1,3-Cyclohexanedione

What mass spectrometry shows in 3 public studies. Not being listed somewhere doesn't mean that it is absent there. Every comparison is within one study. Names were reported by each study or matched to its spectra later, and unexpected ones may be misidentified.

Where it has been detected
• jejunum lumen (Homo sapiens)	1 study
• intestinal lumen (Homo sapiens)	1 study
• stool (Homo sapiens)	1 study
• urine (Homo sapiens)	1 study